Putative beta-lactamase domain protein (NVIE_022830) in Nitrososphaera viennensis [A0A060HIZ0]

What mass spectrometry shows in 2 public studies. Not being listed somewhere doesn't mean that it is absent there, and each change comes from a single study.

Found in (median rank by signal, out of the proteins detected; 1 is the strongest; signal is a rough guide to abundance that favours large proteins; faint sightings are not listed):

* cultured cells: no. 500 of 1100 (2 studies, 310 to 680)

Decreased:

* Nitrososphaera viennensis strain EN76 cultures; 0.1 mM vs 2 mM inorganic carbon, with catalase: 5.3× (n=9)
* Nitrososphaera viennensis strain EN76 cultures; 0 mM vs 0.25 mM inorganic carbon, with pyruvate: 4.2× (n=5)
* Nitrososphaera viennensis strain EN76 cultures; 0.1 mM vs 0.25 mM inorganic carbon, with pyruvate: 2.2× (n=5)